# Whole-cell proteome of mock-infected human cultured cells (1 to 438 of 2631)

Human cultured cells were mock-infected to serve as uninfected controls in an influenza A virus infection study. Total cell lysates were analysed by label-free mass spectrometry, alongside an enrichment workflow for newly synthesized proteins that is not part of this list. The cell line is not specified.

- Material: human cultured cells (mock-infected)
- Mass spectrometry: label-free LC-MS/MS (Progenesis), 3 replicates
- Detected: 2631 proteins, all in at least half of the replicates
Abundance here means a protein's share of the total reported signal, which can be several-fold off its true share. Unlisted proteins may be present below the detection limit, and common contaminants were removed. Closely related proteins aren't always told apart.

Vimentin (VIM): 34000 ppm; Glyceraldehyde-3-phosphate dehydrogenase (GAPDH): 24000 ppm; Pyruvate kinase PKM (PKM): 19000 ppm; Transketolase (TKT): 16000 ppm; Aldehyde dehydrogenase 1A1 (ALDH1A1): 16000 ppm; Plectin (PLEC): 16000 ppm; 60 kDa heat shock protein, mitochondrial (HSPD1): 15000 ppm; Heat shock 70 kDa protein 1A (HSPA1A): 14000 ppm; Annexin A2 (ANXA2): 14000 ppm; Heat shock cognate 71 kDa protein (HSPA8): 12000 ppm; Endoplasmic reticulum chaperone BiP (HSPA5/UTS2): 12000 ppm; Nucleophosmin (NPM1/CNTNAP4): 12000 ppm; Heterogeneous nuclear ribonucleoproteins A2/B1 (HNRNPA2B1): 11000 ppm; Histone H4 (H4C1): 11000 ppm; Heat shock protein HSP 90-alpha (HSP90AA1/XPNPEP3): 11000 ppm; Keratin, type I cytoskeletal 18 (KRT18): 10000 ppm; Prelamin-A/C (LMNA): 9300 ppm; Keratin, type II cytoskeletal 8 (KRT8): 9000 ppm; Filamin-A (FLNA): 7900 ppm; Elongation factor 1-alpha 1 (EEF1A1): 7800 ppm.
Heterogeneous nuclear ribonucleoprotein K (HNRNPK): 7600 ppm; Alpha-actinin-4 (ACTN4): 7300 ppm; Malate dehydrogenase, mitochondrial (MDH2): 7300 ppm; Stress-70 protein, mitochondrial (HSPA9): 7200 ppm; Endoplasmin (HSP90B1): 7000 ppm; ATP synthase F(1) complex subunit beta, mitochondrial (ATP5F1B): 6600 ppm; Aldo-keto reductase family 1 member B1 (AKR1B1): 6600 ppm; Alpha-enolase (ENO1): 6500 ppm; Neuroblast differentiation-associated protein AHNAK (AHNAK): 6400 ppm; Heterogeneous nuclear ribonucleoprotein U (HNRNPU): 6400 ppm; Transitional endoplasmic reticulum ATPase (VCP/KATNAL2): 6300 ppm; Protein disulfide-isomerase (P4HB): 5900 ppm; Amino acid transporter heavy chain SLC3A2 (SLC3A2): 5600 ppm; Nucleolin (NCL): 5500 ppm; Calreticulin (CALR): 5400 ppm; Triosephosphate isomerase (TPI1): 5300 ppm; Clathrin heavy chain 1 (CLTC): 4800 ppm; Annexin A1 (ANXA1): 4800 ppm; Glucose-6-phosphate 1-dehydrogenase (G6PD): 4700 ppm; Heterogeneous nuclear ribonucleoproteins C1/C2 (HNRNPC): 4500 ppm.
Leucine-rich PPR motif-containing protein, mitochondrial (LRPPRC): 4300 ppm; Peroxiredoxin-1 (PRDX1): 4300 ppm; Galectin-1 (LGALS1): 4000 ppm; Heat shock protein HSP 90-beta (HSP90AB1/HSP90AB2P): 4000 ppm; 10 kDa heat shock protein, mitochondrial (HSPE1): 3900 ppm; L-lactate dehydrogenase A chain (LDHA): 3900 ppm; Filamin-B (FLNB): 3900 ppm; Profilin-1 (PFN1): 3800 ppm; ATP synthase F(1) complex subunit alpha, mitochondrial (ATP5F1A): 3800 ppm; ATP-dependent RNA helicase A (DHX9): 3800 ppm; Calnexin (CANX): 3800 ppm; Complement component 1 Q subcomponent-binding protein, mitochondrial (C1QBP): 3800 ppm; Non-selective voltage-gated ion channel VDAC1 (VDAC1): 3700 ppm; Keratin, type II cytoskeletal 7 (KRT7): 3600 ppm; Splicing factor, proline- and glutamine-rich (SFPQ): 3600 ppm; Thioredoxin-dependent peroxide reductase, mitochondrial (PRDX3): 3400 ppm; Neutral alpha-glucosidase AB (GANAB): 3400 ppm; Peptidyl-prolyl cis-trans isomerase A (PPIA): 3400 ppm; Polypyrimidine tract-binding protein 1 (PTBP1/PTBP2): 3400 ppm; Myosin-9 (MYH9): 3300 ppm.
Protein disulfide-isomerase A3 (PDIA3): 3300 ppm; Probable ATP-dependent RNA helicase DDX5 (DDX5): 3200 ppm; X-ray repair cross-complementing protein 5 (XRCC5): 3200 ppm; Protein disulfide-isomerase A4 (PDIA4): 3200 ppm; Spectrin alpha chain, non-erythrocytic 1 (SPTAN1): 3100 ppm; UDP-glucose 6-dehydrogenase (UGDH): 3100 ppm; Cofilin-1 (CFL1): 3000 ppm; X-ray repair cross-complementing protein 6 (XRCC6): 3000 ppm; Heterogeneous nuclear ribonucleoprotein M (HNRNPM): 2800 ppm; DNA-dependent protein kinase catalytic subunit (PRKDC): 2800 ppm; Matrin-3 (MATR3): 2800 ppm; Prohibitin 1 (PHB1): 2700 ppm; Heterogeneous nuclear ribonucleoprotein L (HNRNPL): 2700 ppm; Fructose-bisphosphate aldolase A (ALDOA): 2600 ppm; Spectrin beta chain, non-erythrocytic 1 (SPTBN1): 2600 ppm; Elongation factor Tu, mitochondrial (TUFM): 2600 ppm; Calmodulin-1 (CALM1): 2600 ppm; Actin, cytoplasmic 2 (ACTG1): 2500 ppm; Aldo-keto reductase family 1 member B10 (AKR1B10): 2500 ppm; Histone H3-7 (H3-7): 2500 ppm.
Myoferlin (MYOF): 2500 ppm; L-lactate dehydrogenase B chain (LDHB): 2500 ppm; Peptidyl-prolyl cis-trans isomerase B (PPIB): 2500 ppm; Integrin beta-1 (ITGB1): 2400 ppm; Transcription intermediary factor 1-beta (TRIM28): 2400 ppm; Histone H2B type 2-F (H2BC18): 2400 ppm; Non-selective voltage-gated ion channel VDAC2 (VDAC2): 2300 ppm; Protein disulfide-isomerase A6 (PDIA6): 2300 ppm; Heterogeneous nuclear ribonucleoprotein A3 (HNRNPA3): 2200 ppm; Phosphoglycerate kinase 1 (PGK1): 2200 ppm; Aldehyde dehydrogenase, dimeric NADP-preferring (ALDH3A1): 2100 ppm; Protein SET (SET): 2100 ppm; ATP-citrate synthase (ACLY): 2100 ppm; Thioredoxin reductase 1, cytoplasmic (TXNRD1): 1900 ppm; Prohibitin-2 (PHB2): 1900 ppm; Cathepsin D (CTSD): 1800 ppm; Reticulon-4 (RTN4): 1800 ppm; Interleukin enhancer-binding factor 3 (ILF3): 1700 ppm; 14-3-3 protein zeta/delta (YWHAZ): 1700 ppm; Elongation factor 2 (EEF2): 1700 ppm.
Serine/arginine-rich splicing factor 1 (SRSF1): 1700 ppm; Interleukin enhancer-binding factor 2 (ILF2): 1700 ppm; 3-hydroxyacyl-CoA dehydrogenase type-2 (HSD17B10): 1600 ppm; Glucose-6-phosphate isomerase (GPI): 1600 ppm; 6-phosphogluconate dehydrogenase, decarboxylating (PGD): 1600 ppm; Large ribosomal subunit protein P2 (RPLP2): 1600 ppm; Heterogeneous nuclear ribonucleoprotein F (HNRNPF): 1600 ppm; Aspartyl/asparaginyl beta-hydroxylase (ASPH): 1600 ppm; Sarcoplasmic/endoplasmic reticulum calcium ATPase 2 (ATP2A2): 1600 ppm; Elongation factor 1-gamma (EEF1G): 1600 ppm; Heat shock protein 105 kDa (HSPH1): 1600 ppm; Actin, cytoplasmic 1 (ACTB): 1500 ppm; Small ribosomal subunit protein RACK1 (RACK1): 1500 ppm; Probable ATP-dependent RNA helicase DDX17 (DDX17): 1500 ppm; Protein arginine N-methyltransferase 1 (PRMT1): 1500 ppm; 14-3-3 protein epsilon (YWHAE): 1500 ppm; Non-POU domain-containing octamer-binding protein (NONO): 1500 ppm; Cathepsin B (CTSB): 1500 ppm; Proliferating cell nuclear antigen (PCNA): 1400 ppm; Large ribosomal subunit protein uL4 (RPL4): 1400 ppm.
Leucine-rich repeat-containing protein 59 (LRRC59): 1400 ppm; Transaldolase (TALDO1): 1400 ppm; Protein S100-A10 (S100A10): 1400 ppm; Electron transfer flavoprotein subunit alpha, mitochondrial (ETFA): 1400 ppm; Dolichyl-diphosphooligosaccharide--protein glycosyltransferase subunit 1 (RPN1): 1400 ppm; Sequestosome-1 (SQSTM1): 1300 ppm; NAD(P)H dehydrogenase [quinone] 1 (NQO1): 1300 ppm; CD44 antigen (CD44): 1300 ppm; Ubiquitin-like modifier-activating enzyme 1 (UBA1): 1300 ppm; Cytochrome b-c1 complex subunit 2, mitochondrial (UQCRC2): 1300 ppm; Calumenin (CALU): 1300 ppm; Brain acid soluble protein 1 (BASP1): 1300 ppm; GTP-binding nuclear protein Ran (RAN): 1300 ppm; Peroxiredoxin-4 (PRDX4): 1300 ppm; Eukaryotic translation initiation factor 5A-1 (EIF5A): 1200 ppm; Lupus La protein (SSB): 1200 ppm; NADPH--cytochrome P450 reductase (POR): 1200 ppm; Peroxiredoxin-5, mitochondrial (PRDX5): 1200 ppm; Heat shock 70 kDa protein 4 (HSPA4): 1200 ppm; Trifunctional enzyme subunit alpha, mitochondrial (HADHA): 1200 ppm.
Cytochrome b5 type B (CYB5B): 1200 ppm; Ubiquitin-ribosomal protein eS31 fusion protein (RPS27A): 1200 ppm; Fatty acid synthase (FASN): 1200 ppm; Large ribosomal subunit protein eL6 (RPL6): 1200 ppm; Large ribosomal subunit protein uL10 (RPLP0): 1200 ppm; Heat shock protein beta-1 (HSPB1): 1200 ppm; Splicing factor 3B subunit 1 (SF3B1): 1200 ppm; Alpha-actinin-1 (ACTN1): 1100 ppm; Stress-induced-phosphoprotein 1 (STIP1): 1100 ppm; Heterogeneous nuclear ribonucleoprotein D0 (HNRNPD): 1100 ppm; ADP/ATP translocase 2 (SLC25A5): 1100 ppm; Heterogeneous nuclear ribonucleoprotein U-like protein 1 (HNRNPUL1): 1100 ppm; Importin subunit beta-1 (KPNB1): 1100 ppm; Splicing factor 3B subunit 3 (SF3B3): 1100 ppm; Far upstream element-binding protein 2 (KHSRP): 1100 ppm; RNA-binding protein FUS (FUS): 1100 ppm; Small ribosomal subunit protein uS2 (RPSA): 1100 ppm; Glutamate dehydrogenase 1, mitochondrial (GLUD1): 1100 ppm; Delta(3,5)-Delta(2,4)-dienoyl-CoA isomerase, mitochondrial (ECH1): 1100 ppm; Heterogeneous nuclear ribonucleoprotein A0 (HNRNPA0): 1100 ppm.
Transgelin-2 (TAGLN2): 1100 ppm; Heterogeneous nuclear ribonucleoprotein R (HNRNPR): 1100 ppm; ATP-dependent RNA helicase DHX15 (DHX15): 1100 ppm; Protein AHNAK2 (AHNAK2): 1100 ppm; Ras GTPase-activating-like protein IQGAP1 (IQGAP1/IQGAP2): 1100 ppm; MICOS complex subunit MIC60 (IMMT): 1000 ppm; Poly [ADP-ribose] polymerase 1 (PARP1): 1000 ppm; Ubiquitin carboxyl-terminal hydrolase isozyme L1 (UCHL1): 1000 ppm; Heat shock protein 75 kDa, mitochondrial (TRAP1): 1000 ppm; Glutathione S-transferase P (GSTP1): 1000 ppm; Apoptosis-inducing factor 1, mitochondrial (AIFM1): 1000 ppm; Aspartate aminotransferase, mitochondrial (GOT2): 1000 ppm; Heterogeneous nuclear ribonucleoprotein Q (SYNCRIP): 1000 ppm; Electron transfer flavoprotein subunit beta (ETFB): 1000 ppm; Splicing factor U2AF 65 kDa subunit (U2AF2): 990 ppm; T-complex protein 1 subunit beta (CCT2): 990 ppm; Poly(rC)-binding protein 1 (PCBP1): 990 ppm; Prosaposin (PSAP): 980 ppm; Annexin A5 (ANXA5): 980 ppm; Citrate synthase, mitochondrial (CS): 970 ppm.
Reticulocalbin-1 (RCN1): 960 ppm; Phosphoglycerate mutase 1 (PGAM1): 950 ppm; Cytochrome b-c1 complex subunit 1, mitochondrial (UQCRC1): 950 ppm; 14-3-3 protein theta (YWHAQ): 930 ppm; Elongation factor 1-delta (EEF1D): 930 ppm; Pre-mRNA-processing factor 19 (PRPF19): 920 ppm; Serine hydroxymethyltransferase, mitochondrial (SHMT2): 920 ppm; Dihydrolipoyl dehydrogenase, mitochondrial (DLD): 920 ppm; Non-selective voltage-gated ion channel VDAC3 (VDAC3): 910 ppm; Hepatoma-derived growth factor (HDGF): 900 ppm; T-complex protein 1 subunit theta (CCT8): 900 ppm; Sodium/potassium-transporting ATPase subunit alpha-1 (ATP1A1): 900 ppm; Glutathione reductase, mitochondrial (GSR): 890 ppm; Ras-related protein Rab-7a (RAB7A): 890 ppm; Proliferation-associated protein 2G4 (PA2G4): 890 ppm; Aldo-keto reductase family 1 member C3 (AKR1C3): 890 ppm; Far upstream element-binding protein 1 (FUBP1): 890 ppm; Unconventional myosin-Ic (MYO1C): 880 ppm; S-adenosylmethionine synthase isoform type-2 (MAT2A): 880 ppm; Heterogeneous nuclear ribonucleoprotein H (HNRNPH1): 870 ppm.
Thioredoxin (TXN): 870 ppm; Transferrin receptor protein 1 (TFRC): 870 ppm; DNA repair nuclease/redox regulator APEX1 (APEX1): 870 ppm; Serum paraoxonase/arylesterase 2 (PON2): 860 ppm; RNA-binding protein 14 (RBM14): 860 ppm; Eukaryotic initiation factor 4A-I (EIF4A1): 860 ppm; DnaJ homolog subfamily A member 1 (DNAJA1): 850 ppm; U5 small nuclear ribonucleoprotein 200 kDa helicase (SNRNP200): 850 ppm; Nucleoside diphosphate kinase B (NME2): 850 ppm; Histone-binding protein RBBP7 (RBBP7): 850 ppm; T-complex protein 1 subunit delta (CCT4): 840 ppm; SUMO-activating enzyme subunit 2 (UBA2): 840 ppm; Stomatin-like protein 2, mitochondrial (STOML2): 840 ppm; Lamin-B1 (LMNB1): 830 ppm; Dolichyl-diphosphooligosaccharide--protein glycosyltransferase subunit 2 (RPN2): 830 ppm; Caveolae-associated protein 1 (CAVIN1): 830 ppm; Adipocyte plasma membrane-associated protein (APMAP): 820 ppm; Glutaminase kidney isoform, mitochondrial (GLS): 820 ppm; T-complex protein 1 subunit gamma (CCT3): 820 ppm; Staphylococcal nuclease domain-containing protein 1 (SND1): 820 ppm.
Large ribosomal subunit protein uL11 (RPL12): 810 ppm; Proteasome activator complex subunit 3 (PSME3): 810 ppm; Small ribosomal subunit protein uS3 (RPS3): 800 ppm; Enoyl-CoA hydratase, mitochondrial (ECHS1): 800 ppm; Dolichyl-diphosphooligosaccharide--protein glycosyltransferase 48 kDa subunit (DDOST): 800 ppm; Quinone oxidoreductase (CRYZ): 790 ppm; Very long-chain specific acyl-CoA dehydrogenase, mitochondrial (ACADVL): 790 ppm; Microsomal glutathione S-transferase 1 (MGST1): 790 ppm; Large ribosomal subunit protein uL3 (RPL3): 790 ppm; T-complex protein 1 subunit epsilon (CCT5): 780 ppm; T-complex protein 1 subunit alpha (TCP1): 780 ppm; Poly(U)-binding-splicing factor PUF60 (PUF60): 780 ppm; Mitochondrial import receptor subunit TOM40 homolog (TOMM40): 770 ppm; Small ribosomal subunit protein eS8 (RPS8): 770 ppm; Endoplasmic reticulum resident protein 29 (ERP29): 760 ppm; FACT complex subunit SPT16 (SUPT16H): 760 ppm; Heterogeneous nuclear ribonucleoprotein A/B (HNRNPAB): 750 ppm; Putative histone H2B type 2-C (H2BC20P): 750 ppm; Bifunctional glutamate/proline--tRNA ligase (EPRS1): 740 ppm; Heterogeneous nuclear ribonucleoprotein A1 (HNRNPA1): 740 ppm.
Coronin-1C (CORO1C): 740 ppm; Thymosin beta-4 (TMSB4X): 740 ppm; Elongation factor 1-beta (EEF1B2): 730 ppm; Myosin light polypeptide 6 (MYL6/MYL1): 730 ppm; Epoxide hydrolase 1 (EPHX1): 730 ppm; Tubulin beta chain (TUBB): 720 ppm; Cytoskeleton-associated protein 4 (CKAP4): 720 ppm; High mobility group protein B1 (HMGB1): 720 ppm; Heterogeneous nuclear ribonucleoprotein D-like (HNRNPDL): 710 ppm; Delta-1-pyrroline-5-carboxylate synthase (ALDH18A1): 710 ppm; Glucosidase 2 subunit beta (PRKCSH): 710 ppm; Neutral amino acid transporter B(0) (SLC1A5): 710 ppm; SUMO-activating enzyme subunit 1 (SAE1): 710 ppm; Serine/arginine repetitive matrix protein 2 (SRRM2): 700 ppm; Adenosylhomocysteinase (AHCY): 700 ppm; Kinectin (KTN1): 690 ppm; High mobility group protein HMG-I/HMG-Y (HMGA1): 680 ppm; Mitochondrial import receptor subunit TOM70 (TOMM70): 680 ppm; Large neutral amino acids transporter small subunit 1 (SLC7A5): 680 ppm; Serpin H1 (SERPINH1): 680 ppm.
T-complex protein 1 subunit eta (CCT7): 680 ppm; DNA replication licensing factor MCM4 (MCM4): 680 ppm; Macrophage migration inhibitory factor (MIF): 680 ppm; Ras GTPase-activating protein-binding protein 1 (G3BP1): 670 ppm; Single-stranded DNA-binding protein, mitochondrial (SSBP1): 670 ppm; Large ribosomal subunit protein uL18 (RPL5): 660 ppm; Trifunctional enzyme subunit beta, mitochondrial (HADHB): 660 ppm; Small ribosomal subunit protein eS12 (RPS12): 660 ppm; rRNA 2'-O-methyltransferase fibrillarin (FBL/FBLL1): 660 ppm; Very-long-chain (3R)-3-hydroxyacyl-CoA dehydratase 3 (HACD3): 650 ppm; Polyadenylate-binding protein 1 (PABPC1): 650 ppm; Large ribosomal subunit protein eL30 (RPL30): 640 ppm; Heterogeneous nuclear ribonucleoprotein H3 (HNRNPH3): 640 ppm; Ornithine aminotransferase, mitochondrial (OAT): 640 ppm; DNA replication licensing factor MCM6 (MCM6): 640 ppm; Succinate dehydrogenase [ubiquinone] flavoprotein subunit, mitochondrial (SDHA): 630 ppm; Probable ATP-dependent RNA helicase DDX46 (DDX46): 630 ppm; Chromobox protein homolog 3 (CBX3): 630 ppm; Cullin-associated NEDD8-dissociated protein 1 (CAND1): 630 ppm; ELAV-like protein 1 (ELAVL1): 620 ppm.
Mitotic checkpoint protein BUB3 (BUB3): 620 ppm; Calcyclin-binding protein (CACYBP): 610 ppm; DNA replication licensing factor MCM3 (MCM3): 610 ppm; Small nuclear ribonucleoprotein Sm D3 (SNRPD3): 610 ppm; Small nuclear ribonucleoprotein Sm D2 (SNRPD2): 610 ppm; FACT complex subunit SSRP1 (SSRP1): 610 ppm; Protein S100-A11 (S100A11): 600 ppm; 2-oxoglutarate dehydrogenase complex component E1 (OGDH): 600 ppm; Sulfide:quinone oxidoreductase, mitochondrial (SQOR): 600 ppm; 116 kDa U5 small nuclear ribonucleoprotein component (EFTUD2): 600 ppm; Nucleolar RNA helicase 2 (DDX21): 590 ppm; Isocitrate dehydrogenase [NAD] subunit alpha, mitochondrial (IDH3A): 590 ppm; DNA replication licensing factor MCM2 (MCM2): 590 ppm; Large ribosomal subunit protein bL12m (MRPL12): 590 ppm; RNA-binding protein 39 (RBM39): 590 ppm; Destrin (DSTN): 590 ppm; Isoleucine--tRNA ligase, mitochondrial (IARS2): 590 ppm; T-complex protein 1 subunit zeta (CCT6A): 590 ppm; Procollagen-lysine,2-oxoglutarate 5-dioxygenase 2 (PLOD2): 580 ppm; DNA replication licensing factor MCM7 (MCM7): 580 ppm.
ATP-dependent 6-phosphofructokinase, platelet type (PFKP): 580 ppm; Lamina-associated polypeptide 2, isoform alpha (TMPO): 580 ppm; Parkinson disease protein 7 (PARK7): 580 ppm; Splicing factor 3A subunit 1 (SF3A1): 580 ppm; Solute carrier family 25 member 3 (SLC25A3): 570 ppm; ATP synthase F(1) complex subunit delta, mitochondrial (ATP5F1D): 570 ppm; Thioredoxin domain-containing protein 5 (TXNDC5): 570 ppm; Proteasome subunit alpha type-7 (PSMA7): 570 ppm; Myb-binding protein 1A (MYBBP1A): 570 ppm; Splicing factor 3B subunit 2 (SF3B2): 560 ppm; Cytochrome c oxidase subunit 6B1 (COX6B1): 560 ppm; Aldo-keto reductase family 1 member C2 (AKR1C2): 560 ppm; Ras-related protein Rab-5C (RAB5C): 550 ppm; Malate dehydrogenase, cytoplasmic (MDH1): 550 ppm; ATP synthase peripheral stalk subunit OSCP, mitochondrial (ATP5PO): 550 ppm; Eukaryotic translation initiation factor 2 subunit 3 (EIF2S3): 550 ppm; Isoleucine--tRNA ligase, cytoplasmic (IARS1): 550 ppm; Small ribosomal subunit protein eS7 (RPS7): 550 ppm; Nuclear autoantigenic sperm protein (NASP): 550 ppm; Heterogeneous nuclear ribonucleoprotein U-like protein 2 (HNRNPUL2): 540 ppm.
Histone-binding protein RBBP4 (RBBP4): 540 ppm; Splicing factor 1 (SF1): 540 ppm; Poly(rC)-binding protein 2 (PCBP2): 540 ppm; Mitochondrial import inner membrane translocase subunit TIM50 (TIMM50): 540 ppm; 26S proteasome non-ATPase regulatory subunit 2 (PSMD2): 530 ppm; Nucleoprotein TPR (TPR): 530 ppm; Enhancer of rudimentary homolog (ERH): 530 ppm; Histone H2A.Z (H2AZ1): 530 ppm; Large ribosomal subunit protein eL8 (RPL7A): 530 ppm; ATP-dependent DNA helicase Q1 (RECQL): 520 ppm; Acetyl-CoA acetyltransferase, mitochondrial (ACAT1): 520 ppm; Integrin alpha-3 (ITGA3): 520 ppm; Hypoxia up-regulated protein 1 (HYOU1): 520 ppm; Keratin, type I cytoskeletal 19 (KRT19/KRT13/KRT15): 520 ppm; Synaptic vesicle membrane protein VAT-1 homolog (VAT1): 510 ppm; Proteasome subunit alpha type-1 (PSMA1): 510 ppm; Regulator of chromosome condensation (RCC1): 510 ppm; Peroxiredoxin-6 (PRDX6): 510 ppm; KH domain-containing, RNA-binding, signal transduction-associated protein 1 (KHDRBS1): 510 ppm; Microtubule-associated protein 1B (MAP1B): 510 ppm.
WD repeat-containing protein 1 (WDR1): 500 ppm; Peptidyl-prolyl cis-trans isomerase F, mitochondrial (PPIF): 500 ppm; Cytochrome b-c1 complex subunit Rieske, mitochondrial (UQCRFS1): 490 ppm; Cell cycle and apoptosis regulator protein 2 (CCAR2): 490 ppm; Cytoplasmic dynein 1 heavy chain 1 (DYNC1H1): 490 ppm; Nuclear mitotic apparatus protein 1 (NUMA1): 490 ppm; Small nuclear ribonucleoprotein-associated proteins B and B' (SNRPB): 480 ppm; CD81 antigen (CD81): 480 ppm; 14-3-3 protein gamma (YWHAG): 480 ppm; Polypeptide N-acetylgalactosaminyltransferase 2 (GALNT2): 480 ppm; Y-box-binding protein 1 (YBX1): 480 ppm; Serine/arginine-rich splicing factor 7 (SRSF7): 480 ppm; Spliceosome RNA helicase DDX39B (DDX39B): 480 ppm; Cytochrome c (CYCS): 470 ppm; Proteasome subunit alpha type-6 (PSMA6): 470 ppm; Prostaglandin E synthase 3 (PTGES3): 470 ppm; Cleavage and polyadenylation specificity factor subunit 5 (NUDT21): 470 ppm; Eukaryotic initiation factor 4A-III (EIF4A3): 460 ppm; Prothymosin alpha (PTMA): 460 ppm; Mitochondrial 2-oxoglutarate/malate carrier protein (SLC25A11): 460 ppm.
GMP synthase [glutamine-hydrolyzing] (GMPS): 460 ppm; Anterior gradient protein 2 homolog (AGR2): 460 ppm; Ezrin (EZR/CROCC): 460 ppm; Transformer-2 protein homolog beta (TRA2B): 460 ppm; Kynureninase (KYNU): 450 ppm; ERO1-like protein alpha (ERO1A): 450 ppm; ATP-dependent RNA helicase DDX42 (DDX42): 450 ppm; Peptidyl-prolyl cis-trans isomerase FKBP4 (FKBP4): 450 ppm; Procathepsin L (CTSL): 450 ppm; TAR DNA-binding protein 43 (TARDBP): 450 ppm; TATA-binding protein-associated factor 2N (TAF15): 450 ppm; Large ribosomal subunit protein uL6 (RPL9): 450 ppm; Ribosomal L1 domain-containing protein 1 (RSL1D1): 450 ppm; DNA damage-binding protein 1 (DDB1): 440 ppm; Thyroid hormone receptor-associated protein 3 (THRAP3): 440 ppm; Large ribosomal subunit protein eL15 (RPL15): 430 ppm; Serine/arginine-rich splicing factor 2 (SRSF2): 430 ppm; Lon protease homolog, mitochondrial (LONP1): 430 ppm; NADH-ubiquinone oxidoreductase 75 kDa subunit, mitochondrial (NDUFS1): 430 ppm; Extended synaptotagmin-1 (ESYT1): 430 ppm.
THO complex subunit 4 (ALYREF): 430 ppm; B-cell receptor-associated protein 31 (BCAP31): 430 ppm; Acidic leucine-rich nuclear phosphoprotein 32 family member B (ANP32B): 430 ppm; 26S proteasome non-ATPase regulatory subunit 1 (PSMD1): 430 ppm; Double-stranded RNA-specific adenosine deaminase (ADAR): 430 ppm; Ribonuclease inhibitor (RNH1): 430 ppm; ATP-dependent RNA helicase DDX1 (DDX1): 430 ppm; Peroxisomal multifunctional enzyme type 2 (HSD17B4): 430 ppm; Protein S100-A6 (S100A6): 430 ppm; Lamin-B2 (LMNB2): 430 ppm; Proteasome subunit beta type-1 (PSMB1): 420 ppm; Core histone macro-H2A.1 (MACROH2A1): 420 ppm; Cytochrome c oxidase subunit 5A, mitochondrial (COX5A): 420 ppm; Dihydropyrimidinase-related protein 2 (DPYSL2): 420 ppm; Ribosome-binding protein 1 (RRBP1): 420 ppm; 26S proteasome regulatory subunit 6A (PSMC3): 420 ppm; RNA-binding protein 4 (RBM4): 410 ppm; Large ribosomal subunit protein eL27 (RPL27): 410 ppm; BAG family molecular chaperone regulator 3 (BAG3): 410 ppm; Apoptosis inhibitor 5 (API5): 410 ppm.
Small nuclear ribonucleoprotein F (SNRPF): 410 ppm; Cell division control protein 42 homolog (CDC42): 410 ppm; Adenylate kinase 2, mitochondrial (AK2): 400 ppm; Vinculin (VCL): 400 ppm; SRA stem-loop-interacting RNA-binding protein, mitochondrial (SLIRP): 400 ppm; Ras-related C3 botulinum toxin substrate 1 (RAC1): 400 ppm; Splicing factor 3A subunit 3 (SF3A3): 400 ppm; Epidermal growth factor receptor (EGFR): 400 ppm; Major vault protein (MVP): 400 ppm; Endoplasmic reticulum resident protein 44 (ERP44): 400 ppm; Proteasome subunit alpha type-5 (PSMA5): 400 ppm; ATP synthase peripheral stalk subunit d, mitochondrial (ATP5PD): 390 ppm; Proteasome subunit alpha type-4 (PSMA4): 390 ppm; 26S proteasome non-ATPase regulatory subunit 11 (PSMD11): 390 ppm; Clusterin (CLU): 390 ppm; Barrier-to-autointegration factor (BANF1): 390 ppm; Small ribosomal subunit protein eS4, X isoform (RPS4X): 390 ppm; Moesin (MSN): 390 ppm; Ras-related protein Rap-1b (RAP1B): 390 ppm; RuvB-like 1 (RUVBL1): 390 ppm.
ADP-ribosylation factor-like protein 8B (ARL8B/ARL8A): 380 ppm; Ras-related protein Rab-11B (RAB11B): 380 ppm; Carbonyl reductase [NADPH] 1 (CBR1/CBR3): 380 ppm; U1 small nuclear ribonucleoprotein 70 kDa (SNRNP70): 380 ppm; Rho GDP-dissociation inhibitor 1 (ARHGDIA): 380 ppm; Aldehyde dehydrogenase, mitochondrial (ALDH2): 380 ppm; Atlastin-3 (ATL3): 380 ppm; CD166 antigen (ALCAM): 380 ppm; Myosin regulatory light chain 12B (MYL12B): 380 ppm; Nucleosome assembly protein 1-like 1 (NAP1L1): 380 ppm; Eukaryotic translation initiation factor 3 subunit A (EIF3A): 380 ppm; Glutathione S-transferase 3, mitochondrial (MGST3): 370 ppm; ADP/ATP translocase 3 (SLC25A6): 370 ppm; Mesencephalic astrocyte-derived neurotrophic factor (MANF): 370 ppm; Splicing factor 3B subunit 4 (SF3B4): 370 ppm; UV excision repair protein RAD23 homolog B (RAD23B): 370 ppm; DNA replication licensing factor MCM5 (MCM5): 370 ppm; Large ribosomal subunit protein uL14 (RPL23): 370 ppm.

Vimentin, glycolytic enzymes such as GAPDH, pyruvate kinase and enolase, and many chaperones, including HSP60, HSP70 family members, BiP and HSP90, dominate the top of the list, as expected for a whole-cell lysate. The epithelial keratins 8 and 18 sit alongside vimentin, and aldehyde dehydrogenase 1A1 and aldo-keto reductase 1B1 are notably abundant.